Title: Homo sapiens E4F1 Transcription factor E4F1 [Q66K89]

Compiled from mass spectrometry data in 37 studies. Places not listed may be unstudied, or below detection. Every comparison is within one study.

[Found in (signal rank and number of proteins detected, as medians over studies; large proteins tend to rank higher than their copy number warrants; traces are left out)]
- BxPC-3 cells — #1800 of 3400 (1 study)
- Merkel cell carcinoma xenograft tumor (Homo sapiens with Mus musculus) — #3500 of 11000 (1 study)
- THP-1 cells — #3400 of 4800 (1 study)
- K562 cells — #4100 of 7300 (3 studies, 2600 to 5000)
- HEK293T cells — #3800 of 5800 (3 studies, 3500 to 4900)
- SH-SY5Y cells — #4700 of 8400 (3 studies, 3200 to 5500)
- MAST109 cells — #5000 of 8700 (1 study)
- HCT116 cells — #5200 of 8500 (2 studies, 4200 to 6100)
- HEK293 cells — #4900 of 7400 (2 studies, 4500 to 5200)
- MD55A3 cells — #5000 of 7700 (1 study)
- Mast97 cells — #5400 of 8700 (1 study)
- OV231 cells — #5000 of 7200 (1 study)
- lentoid bodies — #5500 of 8700 (1 study)
- D283 Med cells — #5800 of 9600 (1 study)
- KCNR cells — #5600 of 8700 (1 study)
- LS180 cells — #7600 of 11000 (1 study)

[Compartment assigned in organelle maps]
- cytosol — NCI-H1975 cells, SGBS preadipocytes
- nucleus — NCI-H2009 cells

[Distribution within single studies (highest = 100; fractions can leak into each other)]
- LCC2 cells 100, MCF7 cells 79, SK-BR-3 cells 70, HCC1187 cells 64, down to BT-549 cells 53
- MDA-MB-453 cells 100, HCC1599 cells 81, SUM185PE cells 69, HCC2157 cells 67, down to HCC1937 cells 56

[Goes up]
- ancestral SARS-CoV-2 (3 days) vs not infected — human Calu-3 lung adenocarcinoma cells — 1.3-fold (n=3)

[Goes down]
- EBV infection (4 days) vs uninfected — primary B cells isolated from human peripheral blood and cultured — 1.3-fold (n=3)
- EBV infection (7 days) vs uninfected — primary B cells isolated from human peripheral blood and cultured — 1.5-fold (n=3)
- EBV infection (14 days) vs uninfected — primary B cells isolated from human peripheral blood and cultured — 1.6-fold (n=3)
- covalent PIN1 inhibitor CL41 vs DMSO — cultured human cells — 1.4-fold (n=2)
- WEHI-092 (10 µM, 6 h) vs DMSO — human DLD-1 colorectal cancer cells — 1.6-fold (n=5)
- WEHI-092 (6 h) vs DMSO — human DLD-1 colorectal adenocarcinoma cells — 1.6-fold (n=5)
- embryoid body differentiation vs undifferentiated stem cells — embryoid bodies differentiated from human HS980 embryonic stem cells vs human HS980 embryonic stem cells — 1.8-fold (n=3)
- polychromatophilic stage vs late basophilic stage — FACS-sorted erythroid cells from in vitro differentiation of human CD34+ hematopoietic stem and progenitor cells — 4.4-fold (n=4)
- chronic heat stress 39 °C for 1 day vs 37 °C, Hsp90α knockout — human HEK293T cells — 1.6-fold (n=3)
- chronic heat stress 39 °C for 4 days vs 37 °C, Hsp90α knockout — human HEK293T cells — 1.6-fold (n=3)
- MG132 vs DMSO in cysteine-free medium — human HEK293T cells — 1.7-fold (n=4)
- DMAG-17 (3 days) vs untreated — proliferative early-passage human IMR90 lung fibroblasts — 1.8-fold (n=3)
- compound T (48 h) vs DMSO — human LNCaP cells — 2-fold (n=3)
- compound T (48 h) vs DMSO — human NCI-H660 cells — 1.5-fold (n=3)
- hypoxia vs normoxia, both at pH 6.4 — human SW1222 colorectal cancer cells — 2.1-fold (n=3)
- acidic pH 6.4 vs pH 7.4, both in hypoxia — human SW1222 colorectal cancer cells — 2-fold (n=3)
- temozolomide for 6 days vs untreated — human U251 glioblastoma cells under continuous temozolomide treatment — 2.3-fold (n=5)

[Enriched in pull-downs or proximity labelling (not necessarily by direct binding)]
- C/EBPα p30-BirA vs BirA alone — neutravidin pull-downs of biotinylated proteins from human NB4 cells expressing BirA ligase — quantified only in p30-BirA (n=4)

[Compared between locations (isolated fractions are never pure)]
- nucleus vs cytosol, resting cells — Homo sapiens CD4+ T cells — 4.2-fold higher (n=3)

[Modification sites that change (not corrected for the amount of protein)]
- S318 phosphorylation (Q66K89): vvDD-IL2 vaccinia virus infection vs mock — human PANC-1 pancreatic carcinoma cells — 1.3-fold higher (n=4)